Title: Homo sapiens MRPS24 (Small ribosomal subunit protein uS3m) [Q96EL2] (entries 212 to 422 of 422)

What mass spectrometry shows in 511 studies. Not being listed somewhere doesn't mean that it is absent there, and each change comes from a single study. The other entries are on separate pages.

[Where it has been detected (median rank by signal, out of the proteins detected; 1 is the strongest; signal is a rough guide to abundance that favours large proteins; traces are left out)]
- KG-1a cells — rank 3300 of 6000 (1 study)
- cerebral organoids — rank 3800 of 7800 (1 study)
- Hs 578T cells — rank 3300 of 5800 (1 study)
- AMO-1 cells — rank 3100 of 5300 (1 study)
- pericytes — rank 3500 of 6500 (1 study)
- iPSC-derived macrophages — rank 3500 of 6400 (2 studies, 2300 to 4700)
- 293T cells — rank 3800 of 7600 (1 study)
- Panc 10.05 cells — rank 3200 of 5500 (1 study)
- MM.1S cells — rank 3600 of 6800 (5 studies, 3000 to 5100)
- SK-N-BE(2) cells — rank 3500 of 6600 (2 studies, 3000 to 4100)
- U937 cells — rank 3200 of 5400 (2 studies, 3100 to 3300)
- occipital artery — rank 2800 of 4200 (1 study)
- stem cell-derived islets — rank 3000 of 4700 (1 study)
- pluripotent stem cell-derived neurons — rank 2800 of 4100 (1 study)
- KYSE-270 cells — rank 4000 of 8300 (1 study)
- 293T cells (Homo sapiens with Severe acute respiratory syndrome coronavirus 2) — rank 3800 of 7600 (1 study)
- OCI-AML5 cells — rank 3400 of 5900 (1 study)
- hepatocytes — rank 3100 of 4800 (4 studies, 2100 to 3300)
- HMy2.C1R cells — rank 3900 of 7700 (1 study)
- kidney tubular epithelial cells — rank 4300 of 9200 (1 study)
- SNU-C5 cells (Homo sapiens with Escherichia coli) — rank 4300 of 9100 (1 study)
- SNU-423 cells — rank 3600 of 6600 (1 study)
- brain microvascular endothelial cells — rank 3100 of 4700 (4 studies, 2600 to 4300)
- EOL-1 cells — rank 3400 of 5900 (1 study)
- HepAD38 cells — rank 3000 of 4400 (1 study)
- THP-1 macrophages — rank 3300 of 5500 (4 studies, 2000 to 4700)
- ML-2 cells — rank 3400 of 5800 (1 study)
- MV4-11 cells — rank 3800 of 7000 (4 studies, 1800 to 4600)
- bone marrow plasma cells — rank 3200 of 4900 (2 studies, 2600 to 3800)
- Panc-1 cells — rank 3800 of 7200 (4 studies, 2700 to 4300)
- LX-2 cells — rank 3900 of 7300 (2 studies, 3200 to 4600)
- cerebral cortex — rank 3400 of 5500 (1 study)
- 1321N1 cells — rank 4700 of 11000 (1 study)
- anterior lens capsule — rank 3400 of 5500 (1 study)
- bronchial epithelial cells — rank 3400 of 5500 (1 study)
- RS4;11 cells — rank 3500 of 5800 (1 study)
- kidney — rank 3400 of 5400 (2 studies, 3000 to 3800)
- N/TERT keratinocytes — rank 3200 of 4700 (1 study)
- THP-1 cells — rank 3600 of 6100 (8 studies, middle half 3000 to 3800)
- OVCAR-8 cells — rank 3600 of 6000 (1 study)
- giant cell tumor of bone cells — rank 3900 of 7000 (1 study)
- BT-20 cells — rank 4200 of 8100 (1 study)
- AML cells — rank 3600 of 6000 (3 studies, 3000 to 4000)
- liver — rank 3600 of 5800 (4 studies, 3300 to 4100)
- Burkitt lymphoma tumor — rank 3300 of 4900 (1 study)
- bronchial epithelial cells (Homo sapiens with Severe acute respiratory syndrome-related coronavirus) — rank 3500 of 5400 (1 study)
- HMC3 cells — rank 4200 of 8100 (2 studies, 3600 to 4900)
- bronchial epithelial cells (Homo sapiens with Severe acute respiratory syndrome coronavirus 2) — rank 3500 of 5400 (1 study)
- SNU-C5 cells — rank 4200 of 8000 (1 study)
- bone marrow mesenchymal stem cells — rank 4000 of 7100 (1 study)
- pericytes (Homo sapiens with Human immunodeficiency virus 1 with Severe acute respiratory syndrome coronavirus 2) — rank 3900 of 6500 (1 study)
- ovarian tumor — rank 4100 of 7300 (3 studies, 3800 to 5000)
- THP-1 macrophages (Homo sapiens with Vaccinia virus) — rank 4100 of 7200 (1 study)
- Flp-In 293 cells — rank 4200 of 7700 (1 study)
- prostate cancer organoids — rank 4100 of 7100 (1 study)
- ARPE-19 cells — rank 3900 of 6600 (2 studies, 3100 to 4800)
- pericytes (Homo sapiens with Severe acute respiratory syndrome coronavirus 2) — rank 3900 of 6500 (1 study)
- Caco-2 cells (Homo sapiens with Severe acute respiratory syndrome coronavirus 2) — rank 3700 of 5900 (2 studies, 2600 to 4800)
- Caco-2 cells — rank 3700 of 5900 (2 studies, 2600 to 4800)
- Capan-2 cells — rank 3400 of 4900 (1 study)
- IMR-90 cells — rank 4200 of 7500 (1 study)
- OPM-2 cells — rank 4400 of 8100 (1 study)
- A-498 cells — rank 4200 of 7400 (1 study)
- BT-549 cells — rank 4200 of 7200 (2 studies, 4000 to 4400)
- VCaP cells — rank 4200 of 7100 (1 study)
- UT-7 cells — rank 3800 of 5900 (1 study)
- Calu-3 cells (Homo sapiens with Severe acute respiratory syndrome coronavirus 2) — rank 4300 of 7400 (3 studies, 2100 to 4900)
- iPSC-derived neurons — rank 4100 of 6900 (5 studies, 1500 to 5000)
- SUM159PT cells — rank 4200 of 7200 (1 study)
- neural stem cells — rank 4600 of 8400 (2 studies, 2400 to 6700)
- intestinal epithelial cell monolayers — rank 3700 of 5500 (1 study)
- MM6 cells — rank 3900 of 5900 (1 study)
- Huh7 cells (Homo sapiens with MERS coronavirus) — rank 4200 of 6900 (1 study)
- Mono-Mac-6 cells — rank 3900 of 6000 (1 study)
- placenta barrier model — rank 4200 of 7000 (1 study)
- osteoblasts — rank 4300 of 7100 (1 study)
- Kasumi-1 cells — rank 3900 of 5900 (1 study)
- TT cells — rank 4600 of 8100 (1 study)
- colon cancer cells — rank 4000 of 6100 (1 study)
- soleus muscle — rank 3900 of 5800 (1 study)
- colorectal tumor — rank 5100 of 10000 (1 study)
- LM2 cells — rank 4400 of 7400 (1 study)
- HFFF-TERT fibroblasts (Homo sapiens with Human betaherpesvirus 5) — rank 4500 of 7800 (1 study)
- WM239A cells — rank 4300 of 7200 (1 study)
- HPAC cells — rank 4000 of 6100 (1 study)
- glioblastoma cells — rank 4800 of 8700 (2 studies, 3700 to 5900)
- breast — rank 4400 of 7300 (1 study)
- Flp-In T-REx 293 cells — rank 4700 of 8300 (1 study)
- Hep3B2.1-7 cells — rank 4200 of 6600 (1 study)
- osteosarcoma cells — rank 4400 of 7100 (1 study)
- kidney cortex — rank 4100 of 6200 (1 study)
- organotypic epidermis — rank 4300 of 6700 (1 study)
- lung — rank 5200 of 9800 (2 studies, 4100 to 6400)
- cortical organoids — rank 4100 of 6100 (1 study)
- LS174T cells — rank 4100 of 6000 (1 study)
- embryonic stem cells — rank 5100 of 9000 (3 studies, 3500 to 5600)
- GP2d cells — rank 4400 of 6700 (1 study)
- D283 Med cells — rank 5300 of 9600 (1 study)
- HUVEC-CS cells — rank 4100 of 5900 (1 study)
- SW1990 cells — rank 4500 of 7000 (1 study)
- OCI-AML3 cells — rank 4200 of 6000 (1 study)
- hepatic stellate cells — rank 4400 of 6400 (1 study)
- GSC456 glioblastoma stem cells — rank 4600 of 7000 (1 study)
- thoracic aorta — rank 4600 of 6800 (1 study)
- jejunal mucosa — rank 4500 of 6400 (1 study)
- head and neck squamous cell carcinoma tumor — rank 5400 of 9200 (1 study)
- glioma stem cells — rank 5200 of 8500 (2 studies, 3600 to 6800)
- melanoma — rank 4800 of 7300 (3 studies, 3100 to 5100)
- embryoid bodies — rank 5500 of 9500 (1 study)
- peripheral blood mononuclear cells — rank 4600 of 6600 (1 study)
- urothelial cells — rank 4900 of 7500 (1 study)
- kidney tubulointerstitium — rank 4700 of 6800 (1 study)
- MFM223 and MDA-MB-231 cells — rank 4800 of 6900 (1 study)
- urothelial cells (Homo sapiens with BK polyomavirus) — rank 5100 of 7500 (1 study)
- foreskin fibroblasts — rank 5900 of 9000 (1 study)

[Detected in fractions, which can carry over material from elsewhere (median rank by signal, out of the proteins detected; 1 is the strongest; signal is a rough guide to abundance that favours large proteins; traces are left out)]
- HEK293T cells, mitoribosomes — rank 84 of 580 (1 study)
- HEK293T cells, mitochondria — rank 440 of 2800 (3 studies, 330 to 620)
- U2OS cells, mitochondria-enriched membranes — rank 640 of 3900 (1 study)
- HAP1 cells, mitochondria — rank 560 of 2700 (1 study)
- HEK293 cells, mitochondria — rank 910 of 5200 (2 studies, 890 to 940)
- umbilical vein endothelial cells, mitochondria — rank 740 of 2900 (1 study)
- U2OS cells, mitochondrial membranes — rank 830 of 3600 (1 study)
- induced pluripotent stem cells, mitochondria-enriched membranes — rank 900 of 3300 (1 study)
- SK-N-AS cells, plasma membrane — rank 1100 of 4400 (1 study)

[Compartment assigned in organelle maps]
- mitochondrion — Flp-In 293 cells, MRC-5 cells, fibroblasts, liver, HEK293 cells, SGBS adipocytes, A549 cells

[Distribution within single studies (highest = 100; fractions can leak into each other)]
- RS4;11 cells cell surface 100, EBV B lymphoblastoid cells cell surface 75, BV-173 cells cell surface 63, SEM cells cell surface 57, down to BEL-1 cells cell surface 32
- HL-60 cells 100, SD-1 cells 73, PLB-985 cells 61, ME-1 cells 57, down to OCI-AML3 cells 22
- SU.86.86 cells 100, KYSE-270 cells 74, TT cells 52, COR-L24 cells 17
- HepG2 cells 100, PLC/PRF/5 cells 90, HuH-1 cells 80, HuH-6 cells 71, down to Hep3B cells 20
- Panc 10.05 cells 100, HPAC cells 62, PANC-1 cells 50, SW1990 cells 45, down to MIA PaCa-2 cells 38
- HepG2 cells 100, PLC/PRF/5 cells 89, PH5CM-LTb1 cells 87, HuH-1 cells 81, down to Hep3B cells 20
- fractions of MDA-MB-231 cells: motile vesicles 100, blebbisomes 55, large extracellular vesicles 4

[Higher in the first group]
- CR-1-31-B (10 nM, 36 h) vs DMSO [human A375 melanoma cells]: 1.5x (n=4)
- PR8 virus with NS1 F103/M106 infection vs mock [human A549 cells]: 1.7x (n=6)
- conversion into adipocyte-like cells vs non-converted fibroblasts [normal human dermal fibroblasts cultured in vitro]: 1.8x (n=6)
- rosiglitazone vs solvent control [adipocytes differentiated in culture from stromal vascular fraction cells of human subcutaneous adipose tissue]: 1.9x (n=7)
- MFN2-FLAG re-expression vs MFN2 knockout [human HEK293 cells]: 1.7x (n=5)
- serum-free substitute vs fetal bovine serum at seeding, 2 weeks culture [3D spheroids of primary human hepatocytes]: 4.5x (n=4)
- narciclasine (24 h) vs DMSO [human HMC3 microglial cells]: 2x (n=3)
- Torin2 (24 h) vs DMSO [human HMC3 microglial cells]: 2x (n=3)
- day 4 vs day 0 of neuronal differentiation [H9 human embryonic stem cells differentiating into induced neurons by NGN2 induction]: 1.5x (n=2)
- day 8 vs day 0 of neuronal differentiation [H9 human embryonic stem cells differentiating into induced neurons by NGN2 induction]: 2x (n=2)
- day 10 vs day 0 of neuronal differentiation [H9 human embryonic stem cells differentiating into induced neurons by NGN2 induction]: 1.7x (n=2)
- iPSC 201B7 vs parental dermal fibroblasts [human induced pluripotent stem cells 201B7 vs human dermal fibroblasts HDF1388 in culture]: 1.5x (n=3)
- day 60 vs day 5 of maturation, cTnC D65A mutant [human iPSC-derived cardiomyocytes]: 2.5x (n=3)
- day 14 of neuronal differentiation vs undifferentiated iPSCs [human KOLF2.1J iPSCs differentiated into neurons in culture]: 1.7x (n=5)
- day 13 of differentiation vs day 0 iPSCs [human Ff-I01 iPSCs differentiated into hepatocyte-like cells in 2D culture]: 1.4x (n=3)
- day 17 of differentiation vs day 0 iPSCs [human Ff-I01 iPSCs differentiated into hepatocyte-like cells in 2D culture]: 1.9x (n=2)
- hepatocellular carcinoma tumor vs adjacent non-tumor tissue [liver tissue from patients with hepatocellular carcinoma]: 2.1x (n=124)
- hepatocellular carcinoma tumor vs adjacent non-tumorous liver [immune cell-depleted cell pellets (tumor, hepatocyte and stromal cells) from liver tissue of patients with hepatocellular carcinoma]: 2.6x (n=29)
- day 10 vs day 1 of differentiation, with IGF1 [primary human myotubes differentiated in culture from skeletal muscle myoblasts in serum-free medium]: 1.6x (n=4)
- differentiation for 10 days vs undifferentiated, wild type [human SH-SY5Y neuroblastoma cells]: 1.8x (n=3)
- Semliki Forest virus infection vs mock [human THP-1 cells]: 1.8x (n=4)
- MVA infection (12 h) vs mock-infected (12 h) [PMA-differentiated human THP-1 macrophages]: 1.7x (n=2)
- MVA infection with cytosine arabinoside (12 h) vs mock-infected (12 h) [PMA-differentiated human THP-1 macrophages]: 1.6x (n=2)
- temozolomide for 6 days vs untreated [human U251 glioblastoma cells under continuous temozolomide treatment]: 1.9x (n=5)
- TA shRNA knockdown vs no knockdown, both with doxycycline for 9 days [human WaGa Merkel cell carcinoma cells]: 1.9x (n=3)

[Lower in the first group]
- LPS (24 h) vs untreated [differentiated polarized monolayers of human ARPE-19 cells]: 1.5x (n=3)
- IMT1 (48 h) vs untreated [cultured human cancer cells]: 2.8x (n=5)
- IMT1 (96 h) vs untreated [cultured human cancer cells]: 4.6x (n=5)
- hESC-macrophage engraftment vs no macrophages, day 3 [engineered cardiac microtissues from human embryonic stem cell-derived cardiomyocytes and fibroblasts]: 1.8x (n=7)
- non-peripartum cardiomyopathy vs healthy donors [left ventricular myocardium of adult women]: 1.3x (n=4)
- MFN2 knockout vs wild type [human HEK293 cells]: 1.9x (n=5)
- COX6B1 knockout vs wild type [human HEK293 cells]: 2.2x (n=3)
- ATP5F1B knockout vs wild type [human HEK293 cells]: 1.7x (n=3)
- doxycycline-induced SPG7 E409Q vs uninduced (DMSO) [human HEK cells with inducible His-tagged SPG7]: 2.5x (n=5)
- chronic heat stress 39 °C for 4 days vs 37 °C, Hsp90α knockout [human HEK293T cells]: 2x (n=3)
- chronic heat stress 39 °C for 4 days vs 37 °C, Hsp90β knockout [human HEK293T cells]: 1.7x (n=3)
- serum-free substitute vs fetal bovine serum at seeding, 1 week culture [3D spheroids of primary human hepatocytes]: 2.1x (n=4)
- long-term estrogen-deprived (LTED) vs parental, both serum-starved and unstimulated [human MCF7 breast cancer cells]: 1.5x (n=3)
- TR-57 (150 nM, 48 h) vs DMSO vehicle [human MDA-MB-231 triple-negative breast cancer cells]: 4x (n=11)
- sotorasib (3 days) vs DMSO [human pancreatic ductal adenocarcinoma cells]: 2.3x (n=3)
- day 8 vs day 0 of neuronal induction, 2D culture [human ReNcell neural stem cells differentiated into neurons]: 1.5x (n=2)
- day 18 vs day 0 of neuronal induction, 2D culture [human ReNcell neural stem cells differentiated into neurons]: 1.5x (n=2)
- palbociclib alone (enlarged) vs palbociclib plus Torin1 for 6 days [human RPE1 cells arrested in G1 with palbociclib]: 1.4x (n=3)
- 10 µM TBBPA vs DMSO (8 days) [in vitro differentiated human SGBS adipocytes]: 2.1x (n=4)
- differentiated vs undifferentiated, wild type [human SH-SY5Y neuroblastoma cells]: 1.7x (n=3)
- 500 nM decitabine vs untreated [human SKOV3-IP1 ovarian cancer cells]: 5x (n=3)
- DON vs untreated [human U1 promonocytic cells latently infected with HIV-1]: 1.3x (n=3)
- reconditioning with whole blood vs decellularized [tissue-engineered human veins]: 1.5x (n=15)

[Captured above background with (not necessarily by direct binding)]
- anti-PP4C vs IgG, control shRNA [immunoprecipitates from human 59M ovarian cancer cells]: quantified only in ctrl PP4C IP (n=3)
- Sid bait pull-down vs resin without bait, monensin-treated cells [Sid-bait resin pull-downs from human cultured cells]: quantified only in monensin, Sid (n=3)
- biotin labeling vs no biotin, both after bafilomycin A1 pretreatment [streptavidin pull-downs from human cells expressing miniTurbo-OPTN-GFP]: 4.2x (n=4)
- 2'MOE phosphorothioate SSO pull-down vs beads alone [streptavidin bead pull-downs from lysates of differentiated human KM571 muscle cells]: quantified only in 2'MOE SSO (n=3)
- tcDNA phosphorothioate SSO pull-down vs beads alone [streptavidin bead pull-downs from lysates of differentiated human KM571 muscle cells]: quantified only in tcDNA SSO (n=3)
- tcDNA TSB-C1 pull-down vs beads alone [streptavidin bead pull-downs from lysates of differentiated human KM571 muscle cells]: quantified only in tcDNA TSB-C1 (n=3)
- tcDNA TSB-T3 pull-down vs beads alone [streptavidin bead pull-downs from lysates of differentiated human KM571 muscle cells]: quantified only in tcDNA TSB-T3 (n=3)
- SpCas9-Flag pull-down vs negative control pull-down [anti-FLAG pull-downs from human DU145 cells]: quantified only in SpCas9-Flag (n=3)
- RING1B pull-down vs IgG control, cycling cells [anti-RING1B pull-downs from human fibroblasts vs anti-IgG pull-downs from human fibroblasts]: quantified only in Cycling RING1B (n=3)
- RING1B pull-down vs IgG control, quiescent cells [anti-RING1B pull-downs from human fibroblasts vs anti-IgG pull-downs from human fibroblasts]: quantified only in Quiescent RING1B (n=3)
- ADAR1 p150 EAA mutant bait vs GFP control bait, no interferon [tagged-bait pull-downs from human Flp-In T-REx 293 cells]: 2.8x (n=3)
- ZC3H4-TurboID pull-down vs wild-type control pull-down [streptavidin pull-downs from human HCT116 cells]: 4.5x (n=5)
- MTS-APEX2 labelling pull-down vs negative control [streptavidin pull-downs of biotin-labelled proteins from human HEK293 cells expressing mitochondrial matrix-targeted APEX2]: quantified only in MTS-APEX2 (n=3)
- H1.2 pull-down vs empty beads [Strep-Tactin pull-downs from human HEK293T cell lysate]: 36x (n=3)
- H1.2 pull-down vs beads only [Strep-tag pull-downs from human HEK293T cell lysate with recombinant H1.2 bait vs Strep-tag pull-downs from human HEK293T cell lysate with no bait protein]: 120x (n=3)
- LCA5 pull-down vs RAF1 control pull-down, in TTC30B knockout cells [Strep/FLAG-tag pull-downs from human HEK293T cells]: 2.5x (n=4)
- LCA5 pull-down vs RAF1 control pull-down, in TTC30A/B double knockout cells [Strep/FLAG-tag pull-downs from human HEK293T cells]: 3.1x (n=4)
- Flag-YTHDC1 pull-down vs empty vector pull-down [anti-FLAG pull-downs from human HEK293T cells]: 7.9x (n=3)
- HA-tagged IGF2BP2 pull-down vs empty-vector control pull-down, mock-infected [anti-HA pull-downs from human Huh7.5 hepatoma cells]: quantified only in IGF2BP2 mock (n=5)
- HA-tagged IGF2BP2 pull-down vs empty-vector control pull-down, Zika virus-infected [anti-HA pull-downs from human Huh7.5 hepatoma cells]: quantified only in IGF2BP2 ZIKV (n=5)
- IRF9-TurboID vs TurboID-GFP, both with IFN-α2 for 20 min [streptavidin pull-downs of biotinylated proteins from human MRC-5/hTERT lung fibroblasts expressing TurboID fusions]: quantified only in IRF9 20 min (n=3)
- Cav-1 pull-down vs IgG isotype control pull-down [anti-Cav-1 pull-downs from human XG-21 myeloma cells vs anti-IgG isotype control pull-downs from human XG-21 myeloma cells]: quantified only in Cav-1 IP (n=5)

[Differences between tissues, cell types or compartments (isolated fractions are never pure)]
- nucleus vs cytosol, resting cells [Homo sapiens CD4+ T cells]: 3.3x higher (n=3)
- membrane/organelle fraction vs cytosol, resting cells [Homo sapiens CD4+ T cells]: 2.5x higher (n=3)
- nuclear fraction vs cytoplasmic fraction [Homo sapiens HEK293F cells]: 2.6x higher (n=4)
- HepG2 cells vs PH5CH hepatocytes [Homo sapiens]: 2.1x higher (n=3)
- KURAMOCHI vs NIHOVCAR3 cells [Homo sapiens]: 1.5x higher (n=6)
- MoVes vs small EVs [extracellular vesicles from human MDA-MB-231 breast cancer cells]: quantified only in MoVes (n=3)
- hSYN1::dTomato+ neurons vs SOX2::EGFP+ progenitors at day 40 [Homo sapiens]: 1.9x higher (n=3)
- hSYN1::dTomato+ neurons vs SOX2::EGFP+ progenitors at day 60 [Homo sapiens]: 1.5x higher (n=3)

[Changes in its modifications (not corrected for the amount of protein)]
- S31 phosphorylation (Q96EL2): vvDD-IL2 vaccinia virus infection vs mock [human PANC-1 pancreatic carcinoma cells]: 2.5x lower (n=4)